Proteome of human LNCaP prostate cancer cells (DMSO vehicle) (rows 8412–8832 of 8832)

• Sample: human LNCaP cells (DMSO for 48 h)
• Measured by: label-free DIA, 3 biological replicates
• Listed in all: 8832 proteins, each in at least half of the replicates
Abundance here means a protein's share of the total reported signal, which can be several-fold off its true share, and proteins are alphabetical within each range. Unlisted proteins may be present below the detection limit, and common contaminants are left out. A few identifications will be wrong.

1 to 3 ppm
ACD (Adrenocortical dysplasia protein homolog); ADAT2 (tRNA-specific adenosine deaminase 2); ADGRA3 (Adhesion G protein-coupled receptor A3); ADH1C (Alcohol dehydrogenase 1C); ADM2 (Protein ADM2); AHR (Aryl hydrocarbon receptor); AJM1 (Apical junction component 1 homolog); AK7 (Adenylate kinase 7); ALKBH6 (Probable RNA/DNA demethylase ALKBH6); ANKRD2 (Ankyrin repeat domain-containing protein 2); ANKRD49 (Ankyrin repeat domain-containing protein 49); ANKS6 (Ankyrin repeat and SAM domain-containing protein 6); APBA3 (Amyloid-beta A4 precursor protein-binding family A member 3); ARID3A (AT-rich interactive domain-containing protein 3A); ARL16 (ADP-ribosylation factor-like protein 16); ARSG (Arylsulfatase G); ATMIN (ATM interactor); ATP8B2 (Phospholipid-transporting ATPase ID); AUTS2 (Autism susceptibility gene 2 protein); AZI2 (5-azacytidine-induced protein 2).
BBIP1 (BBSome-interacting protein 1); BCAS1 (Breast carcinoma-amplified sequence 1); BEX2 (Protein BEX2); BLNK (B-cell linker protein); BTBD7 (BTB/POZ domain-containing protein 7); BTN3A2 (Butyrophilin subfamily 3 member A2); C1orf226 (Uncharacterized protein C1orf226); C1R (Complement C1r subcomponent); C2orf42 (Uncharacterized protein C2orf42); CACNB3 (Voltage-dependent L-type calcium channel subunit beta-3); CADPS2 (Calcium-dependent secretion activator 2); CASP10 (Caspase-10); CCDC126 (Coiled-coil domain-containing protein 126); CCDC149 (Coiled-coil domain-containing protein 149); CCDC28A (Coiled-coil domain-containing protein 28A); CCDC77 (Coiled-coil domain-containing protein 77); CCHCR1 (Coiled-coil alpha-helical rod protein 1); CCN1 (CCN family member 1); CCNQ (Cyclin-Q); CD99L2 (CD99 antigen-like protein 2).
CDC42EP3 (Cdc42 effector protein 3); CEL (Bile salt-activated lipase); CEP128 (Centrosomal protein of 128 kDa); CEP20 (Centrosomal protein 20); CEP295 (Centrosomal protein of 295 kDa); CEP85L (Centrosomal protein of 85 kDa-like); CEP89 (Centrosomal protein of 89 kDa); CERS1 (Ceramide synthase 1); CES3 (Carboxylesterase 3); CFLAR (CASP8 and FADD-like apoptosis regulator); CGRRF1 (Cell growth regulator with RING finger domain protein 1); CLIP2 (CAP-Gly domain-containing linker protein 2); CLOCK (Circadian locomoter output cycles protein kaput); CLU (Clusterin); COP1 (E3 ubiquitin-protein ligase COP1); COX10 (Protoheme IX farnesyltransferase, mitochondrial); CPLANE1 (Ciliogenesis and planar polarity effector 1); CPN1 (Carboxypeptidase N catalytic chain); CRAMP1 (Protein cramped-like); CRY2 (Cryptochrome-2).
CSPP1 (Centrosome and spindle pole-associated protein 1); CUEDC1 (CUE domain-containing protein 1); DAPK3 (Death-associated protein kinase 3); DCAF12 (DDB1- and CUL4-associated factor 12); DCBLD1 (Discoidin, CUB and LCCL domain-containing protein 1); DENND10 (DENN domain-containing protein 10); DENND3 (DENN domain-containing protein 3); DNAJB5 (DnaJ homolog subfamily B member 5); DNAJC24 (DnaJ homolog subfamily C member 24); DONSON (Protein downstream neighbor of Son); DUSP19 (Dual specificity protein phosphatase 19); DYNLT2B (Dynein light chain Tctex-type protein 2B); E2F1 (Transcription factor E2F1); E2F5 (Transcription factor E2F5); EEIG2 (EEIG family member 2); EFNA1 (Ephrin-A1); EID2 (EP300-interacting inhibitor of differentiation 2); ENKD1 (Enkurin domain-containing protein 1); ENTPD3 (Ectonucleoside triphosphate diphosphohydrolase 3); EPHA7 (Ephrin type-A receptor 7).
EPS8L1 (Epidermal growth factor receptor kinase substrate 8-like protein 1); EXD3 (Exonuclease mut-7 homolog); FAM200A (Protein FAM200A); FANCC (Fanconi anemia group C protein); FANCL (E3 ubiquitin-protein ligase FANCL); FBXW7 (F-box/WD repeat-containing protein 7); FGD6 (FYVE, RhoGEF and PH domain-containing protein 6); FRAT2 (GSK-3-binding protein FRAT2); FRMD5 (FERM domain-containing protein 5); FRY (Protein furry homolog); FZD3 (Frizzled-3); G2E3 (G2/M phase-specific E3 ubiquitin-protein ligase); GAB1 (GRB2-associated-binding protein 1); GATA6 (Transcription factor GATA-6); GCNT1 (Beta-1,3-galactosyl-O-glycosyl-glycoprotein beta-1,6-N-acetylglucosaminyltransferase); GLI4 (Zinc finger protein GLI4); GNA12 (Guanine nucleotide-binding protein subunit alpha-12); GTF2IRD2B/GTF2IRD2 (General transcription factor II-I repeat domain-containing protein 2B); H3C1/H3-3A/H3C15 (Histone H3.1); HARBI1 (Putative nuclease HARBI1).
HGSNAT (Heparan-alpha-glucosaminide N-acetyltransferase); HIPK2 (Homeodomain-interacting protein kinase 2); HIVEP1 (Zinc finger protein 40); HS6ST1 (Heparan-sulfate 6-O-sulfotransferase 1); HSF2 (Heat shock factor protein 2); HSPG2 (Basement membrane-specific heparan sulfate proteoglycan core protein); IFIT1 (Antiviral innate immune response effector IFIT1); IFIT3 (Interferon-induced protein with tetratricopeptide repeats 3); IFITM3 (Interferon-induced transmembrane protein 3); IFNAR2 (Interferon alpha/beta receptor 2); IFT70B (Intraflagellar transport protein 70B); IL17RB (Interleukin-17 receptor B); ING1 (Inhibitor of growth protein 1); INO80D (INO80 complex subunit D); IPMK (Inositol polyphosphate multikinase); IRF7 (Interferon regulatory factor 7); JOSD1 (Josephin-1); KCTD1 (Potassium channel tetramerization domain containing 1); KDELR2 (ER lumen protein-retaining receptor 2); KIAA1958 (Uncharacterized protein KIAA1958).
KIF18A (Kinesin-like protein KIF18A); KLHDC8B (Kelch domain-containing protein 8B); KLHL29 (Kelch-like protein 29); KPTN (KICSTOR complex protein kaptin); KRT20 (Keratin, type I cytoskeletal 20); LARGE2 (Xylosyl- and glucuronyltransferase LARGE2); LARP6 (La-related protein 6); LIX1L (LIX1-like protein); LRP11 (Low-density lipoprotein receptor-related protein 11); LRRC45 (Leucine-rich repeat-containing protein 45); LTBP1 (Latent-transforming growth factor beta-binding protein 1); MAPK11 (Mitogen-activated protein kinase 11); MCPH1 (Microcephalin); MCUB (Calcium uniporter regulatory subunit MCUb, mitochondrial); MERTK (Tyrosine-protein kinase Mer); MICA (MHC class I polypeptide-related sequence A); MINDY4 (Probable ubiquitin carboxyl-terminal hydrolase MINDY-4); MIPOL1 (Mirror-image polydactyly gene 1 protein); MLLT10 (Protein AF-10); MSANTD7 (Myb/SANT-like DNA-binding domain-containing protein 7).
MSL3B (MSL complex subunit 3B); MTMR8 (Phosphatidylinositol-3,5-bisphosphate 3-phosphatase MTMR8); NDEL1 (Nuclear distribution protein nudE-like 1); NFASC (Neurofascin); NINJ1 (Ninjurin-1); NLGN1 (Neuroligin-1); NME5 (Nucleoside diphosphate kinase homolog 5); NPHP1 (Nephrocystin-1); NPHP3 (Nephrocystin-3); NT5M (5'(3')-deoxyribonucleotidase, mitochondrial); NXPE3 (NXPE family member 3); OAS1 (2'-5'-oligoadenylate synthase 1); ORMDL3 (ORM1-like protein 3); OSBPL10 (Oxysterol-binding protein-related protein 10); OXCT2 (Succinyl-CoA:3-ketoacid coenzyme A transferase 2, mitochondrial); PAQR4 (Progestin and adipoQ receptor family member 4); PCDHB8 (Protocadherin beta-8); PCDHGB1 (Protocadherin gamma-B1); PCGF3 (Polycomb group RING finger protein 3); PCNX1 (Pecanex-like protein 1).
PDE3B (cGMP-inhibited 3',5'-cyclic phosphodiesterase 3B); PER2 (Period circadian protein homolog 2); PHF20 (PHD finger protein 20); PIGL (N-acetylglucosaminyl-phosphatidylinositol de-N-acetylase); PJA1 (E3 ubiquitin-protein ligase Praja-1); PKNOX2 (Homeobox protein PKNOX2); PLEKHM3 (Pleckstrin homology domain-containing family M member 3); PMS2P11 (Putative postmeiotic segregation increased 2-like protein 11); POLQ (DNA polymerase theta); PPIL6 (Probable inactive peptidyl-prolyl cis-trans isomerase-like 6); PPP1R3E (Protein phosphatase 1 regulatory subunit 3E); PPP1R9A (Neurabin-1); PRMT2 (Protein arginine N-methyltransferase 2); PSMB9 (Proteasome subunit beta type-9); RAB11FIP4 (Rab11 family-interacting protein 4); RAD51B (DNA repair protein RAD51 homolog 2); RALGDS (Ral guanine nucleotide dissociation stimulator); RANGRF (Ran guanine nucleotide release factor); RARG (Retinoic acid receptor gamma); REX1BD (Required for excision 1-B domain-containing protein).
RILPL1 (RILP-like protein 1); RIMKLB (Beta-citrylglutamate synthase B); RNF130 (E3 ubiquitin-protein ligase RNF130); RNF216 (E3 ubiquitin-protein ligase RNF216); RNF8 (E3 ubiquitin-protein ligase RNF8); RP9 (Retinitis pigmentosa 9 protein); RPGR (X-linked retinitis pigmentosa GTPase regulator); RWDD3 (RWD domain-containing protein 3); RYK (Tyrosine-protein kinase RYK); SAYSD1 (SAYSvFN domain-containing protein 1); SCAND1 (SCAN domain-containing protein 1); SCAND3 (SCAN domain-containing protein 3); SCARF2 (Scavenger receptor class F member 2); SEPTIN4 (Septin-4); SERF2 (Small EDRK-rich factor 2); SIX4 (Homeobox protein SIX4); SLC12A6 (Solute carrier family 12 member 6); SLC15A4 (Solute carrier family 15 member 4); SLC23A2 (Solute carrier family 23 member 2); SLC27A3 (Long-chain fatty acid transport protein 3).
SLC35C1 (GDP-fucose transporter 1); SLC36A4 (Neutral amino acid uniporter 4); SLC37A1 (Glucose-6-phosphate exchanger SLC37A1); SLC43A1 (Large neutral amino acids transporter small subunit 3); SLC6A11 (Sodium- and chloride-dependent GABA transporter 3); SLC9A6 (Sodium/hydrogen exchanger 6); SLC9A7 (Sodium/hydrogen exchanger 7); SLITRK6 (SLIT and NTRK-like protein 6); SNAPC3 (snRNA-activating protein complex subunit 3); SNX21 (Sorting nexin-21); SOCS2 (Suppressor of cytokine signaling 2); SP4 (Transcription factor Sp4); SPACA9 (Sperm acrosome-associated protein 9); SPATC1L (Speriolin-like protein); SPSB3 (SPRY domain-containing SOCS box protein 3); SS18L1 (Calcium-responsive transactivator); SSH2 (Protein phosphatase Slingshot homolog 2); STAG3 (Cohesin subunit SA-3); STXBP6 (Syntaxin-binding protein 6); STYK1 (Tyrosine-protein kinase STYK1).
SULT1A3/SULT1A4 (Sulfotransferase 1A3); TAB3 (TGF-beta-activated kinase 1 and MAP3K7-binding protein 3); TBC1D8 (TBC1 domain family member 8); TCAF2 (TRPM8 channel-associated factor 2); TCF19 (Transcription factor 19); TCF3 (Transcription factor E2-alpha); TET2 (Methylcytosine dioxygenase TET2); TFEB (Transcription factor EB); THAP10 (THAP domain-containing protein 10); TLCD2 (TLC domain-containing protein 2); TLNRD1 (Talin rod domain-containing protein 1); TLR3 (Toll-like receptor 3); TMEM102 (Transmembrane protein 102); TMEM127 (Transmembrane protein 127); TMEM143 (Transmembrane protein 143); TMEM39A (Transmembrane protein 39A); TMEM98 (Transmembrane protein 98); TMOD2 (Tropomodulin-2); TNFAIP1 (BTB/POZ domain-containing adapter for CUL3-mediated RhoA degradation protein 2); TNIP2 (TNFAIP3-interacting protein 2).
TP53 (Cellular tumor antigen p53); TPCN2 (Two pore channel protein 2); TRAIP (E3 ubiquitin-protein ligase TRAIP); TRMO (tRNA (adenine(37)-N6)-methyltransferase); TSC22D3 (TSC22 domain family protein 3); TSNARE1 (t-SNARE domain-containing protein 1); TTLL4 (Tubulin monoglutamylase TTLL4); TTLL5 (Tubulin polyglutamylase TTLL5); UBALD1 (UBA-like domain-containing protein 1); ULBP3 (UL16-binding protein 3); UMAD1 (UBAP1-MVB12-associated (UMA)-domain containing protein 1); USP12 (Ubiquitin carboxyl-terminal hydrolase 12); VWA5A (von Willebrand factor A domain-containing protein 5A); VWDE (von Willebrand factor D and EGF domain-containing protein); WASF3 (Actin-binding protein WASF3); WASH6P (WAS protein family homolog 6); WDR53 (WD repeat-containing protein 53); WHAMM (WASP homolog-associated protein with actin, membranes and microtubules); WSB1 (WD repeat and SOCS box-containing protein 1); YAF2 (YY1-associated factor 2).
YDJC (Carbohydrate deacetylase); ZBED3 (Zinc finger BED domain-containing protein 3); ZBTB24 (Zinc finger and BTB domain-containing protein 24); ZBTB47 (Zinc finger and BTB domain-containing protein 47); ZBTB48 (Zinc finger and BTB domain-containing protein 48); ZBTB9 (Zinc finger and BTB domain-containing protein 9); ZC4H2 (Zinc finger C4H2 domain-containing protein); ZCCHC14 (Zinc finger CCHC domain-containing protein 14); ZCCHC7 (Zinc finger CCHC domain-containing protein 7); ZFP36 (mRNA decay activator protein ZFP36); ZFP90 (Zinc finger protein 90 homolog); ZKSCAN8 (Zinc finger protein with KRAB and SCAN domains 8); ZMAT3 (Zinc finger matrin-type protein 3); ZMAT5 (Zinc finger matrin-type protein 5); ZMYM5 (Zinc finger MYM-type protein 5); ZNF136 (Zinc finger protein 136); ZNF142 (Zinc finger protein 142); ZNF253 (Zinc finger protein 253); ZNF28 (Zinc finger protein 28); ZNF286B (Putative zinc finger protein 286B).
ZNF34 (Zinc finger protein 34); ZNF354A (Zinc finger protein 354A); ZNF395 (Zinc finger protein 395); ZNF407 (Zinc finger protein 407); ZNF408 (Zinc finger protein 408); ZNF410 (Zinc finger protein 410); ZNF431 (Zinc finger protein 431); ZNF440 (Zinc finger protein 440); ZNF444 (Zinc finger protein 444); ZNF467 (Zinc finger protein 467); ZNF490 (Zinc finger protein 490); ZNF493 (Zinc finger protein 493); ZNF506 (Zinc finger protein 506); ZNF524 (Zinc finger protein 524); ZNF532 (Zinc finger protein 532); ZNF555 (Zinc finger protein 555); ZNF583 (Zinc finger protein 583); ZNF605 (Zinc finger protein 605); ZNF611 (Zinc finger protein 611); ZNF620 (Zinc finger protein 620).
ZNF623 (Zinc finger protein 623); ZNF66 (Zinc finger protein 66); ZNF721 (Zinc finger protein 721); ZNF76 (Zinc finger protein 76); ZNF776 (Zinc finger protein 776); ZSWIM9 (Uncharacterized protein ZSWIM9); ZXDC (Zinc finger protein ZXDC).

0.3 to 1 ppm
ABTB2 (Ankyrin repeat and BTB/POZ domain-containing protein 2); ACSL5 (Long-chain-fatty-acid--CoA ligase 5); AK5 (Adenylate kinase isoenzyme 5); AKR1C1 (Aldo-keto reductase family 1 member C1); ALS2CL (ALS2 C-terminal-like protein); AMOTL2 (Angiomotin-like protein 2); ARHGEF38 (Rho guanine nucleotide exchange factor 38); ASB9 (Ankyrin repeat and SOCS box protein 9); ATF6B (Cyclic AMP-dependent transcription factor ATF-6 beta); ATXN7L3 (Ataxin-7-like protein 3); BFAR (Bifunctional apoptosis regulator).
CBFB (Core-binding factor subunit beta); CCDC92 (Coiled-coil domain-containing protein 92); CCSER2 (Serine-rich coiled-coil domain-containing protein 2); CDK20 (Cyclin-dependent kinase 20); CEP120 (Centrosomal protein of 120 kDa); CEP164 (Centrosomal protein of 164 kDa); CLDN23 (Claudin-23); CLEC3B (Tetranectin); COQ2 (4-hydroxybenzoate polyprenyltransferase, mitochondrial); CPLANE2 (Ciliogenesis and planar polarity effector 2); CREBZF (CREB/ATF bZIP transcription factor).
CYB5RL (NADH-cytochrome b5 reductase-like); CYSTM1 (Cysteine-rich and transmembrane domain-containing protein 1); DIPK1A (Divergent protein kinase domain 1A); DPF1 (Zinc finger protein neuro-d4); E2F2 (Transcription factor E2F2); E2F7 (Transcription factor E2F7); E2F8 (Transcription factor E2F8); ENPP2 (Autotaxin); EVL (Ena/VASP-like protein); FURIN (Furin); FUT4 (Alpha-(1,3)-fucosyltransferase 4).
GTF2H2C (General transcription factor IIH subunit 2-like protein); HLA-B (HLA class I histocompatibility antigen, B alpha chain); HTD2 (Hydroxyacyl-thioester dehydratase type 2, mitochondrial); ITGB2 (Integrin beta-2); KIAA1328 (Protein hinderin); KIF24 (Kinesin-like protein KIF24); MDM4 (Protein Mdm4); MFSD14A (Hippocampus abundant transcript 1 protein); MTURN (Maturin); MVB12B (Multivesicular body subunit 12B); MYNN (Myoneurin).
NAA60 (N-alpha-acetyltransferase 60); NF1 (Neurofibromin); NOMO1 (BOS complex subunit NOMO1); NTNG1 (Netrin-G1); ODF2L (Protein BCAP); ORAI2 (Protein orai-2); OTX1 (Homeobox protein OTX1); PBX3 (Pre-B-cell leukemia transcription factor 3); PHF13 (PHD finger protein 13); PIBF1 (Progesterone-induced-blocking factor 1); PIGV (GPI alpha-1,6-mannosyltransferase 2).
PLPPR2 (Phospholipid phosphatase-related protein type 2); POF1B (Protein POF1B); POSTN (Periostin); PPDPF (Pancreatic progenitor cell differentiation and proliferation factor); PPP1R3B (Protein phosphatase 1 regulatory subunit 3B); RASSF1 (Ras association domain-containing protein 1); RASSF4 (Ras association domain-containing protein 4); RBM41 (RNA-binding protein 41); RCBTB2 (RCC1 and BTB domain-containing protein 2); RESF1 (Retroelement silencing factor 1); RGPD8/RGPD5 (RANBP2-like and GRIP domain-containing protein 8).
RNASE4 (Ribonuclease 4); RNF115 (E3 ubiquitin-protein ligase RNF115); S100A8 (Protein S100-A8); SELENOS (Selenoprotein S); SETD4 (SET domain-containing protein 4); SFT2D2 (Vesicle transport protein SFT2B); SHFL (Shiftless antiviral inhibitor of ribosomal frameshifting protein); SIM2 (Single-minded homolog 2); SLC16A7 (Monocarboxylate transporter 2); SLC35A5 (UDP-sugar transporter protein SLC35A5); SLC66A2 (Solute carrier family 66 member 2).
SNRNP25 (U11/U12 small nuclear ribonucleoprotein 25 kDa protein); SOX4 (Transcription factor SOX-4); SPIRE2 (Protein spire homolog 2); TAF11 (Transcription initiation factor TFIID subunit 11); TAF4B (Transcription initiation factor TFIID subunit 4B); TBC1D19 (TBC1 domain family member 19); TMEM175 (Endosomal/lysosomal proton channel TMEM175); TMEM250 (Transmembrane protein 250); TMEM64 (Transmembrane protein 64); TNFAIP3 (Tumor necrosis factor alpha-induced protein 3); TNKS2 (Poly [ADP-ribose] polymerase tankyrase-2).
TRIM35 (E3 ubiquitin-protein ligase TRIM35); ZBTB44 (Zinc finger and BTB domain-containing protein 44); ZDHHC16 (Palmitoyltransferase ZDHHC16); ZDHHC23 (Palmitoyltransferase); ZFAT (Zinc finger protein ZFAT); ZNF234 (Zinc finger protein 234); ZNF267 (Zinc finger protein 267); ZNF274 (Neurotrophin receptor-interacting factor homolog); ZNF276 (Zinc finger protein 276); ZNF32 (Zinc finger protein 32); ZNF358 (Zinc finger protein 358).
ZNF468 (Zinc finger protein 468); ZNF513 (Zinc finger protein 513); ZNF525 (Zinc finger protein 525); ZNF544 (Zinc finger protein 544); ZNF566 (Zinc finger protein 566); ZNF606 (Zinc finger protein 606); ZNF653 (Zinc finger protein 653); ZNF765 (Zinc finger protein 765); ZNF777 (Zinc finger protein 777); ZNF81 (Zinc finger protein 81); ZNF850 (Zinc finger protein 850).
ZSCAN2 (Zinc finger and SCAN domain-containing protein 2).

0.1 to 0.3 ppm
MAP3K13 (Mitogen-activated protein kinase kinase kinase 13); TBX5 (T-box transcription factor TBX5).

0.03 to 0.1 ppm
ZNF124 (Zinc finger protein 124).